nip7 (60S ribosome subunit biogenesis protein nip7) in Schizosaccharomyces pombe

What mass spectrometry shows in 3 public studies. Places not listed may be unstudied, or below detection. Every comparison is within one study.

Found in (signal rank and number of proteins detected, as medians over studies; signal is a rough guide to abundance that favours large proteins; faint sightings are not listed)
• cultured cells  #1400 of 3000 (2 studies)

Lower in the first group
• Schizosaccharomyces pombe whole-cell lysates; phosphate-free medium for 4 h vs before starvation: 1.5-fold
• Schizosaccharomyces pombe whole-cell lysates; phosphate-free medium for 8 h vs before starvation: 1.8-fold
• Schizosaccharomyces pombe whole-cell lysates; phosphate-free medium for 12 h vs before starvation: 1.8-fold
• Schizosaccharomyces pombe whole-cell lysates; phosphate-free medium for 24 h vs before starvation: 2.2-fold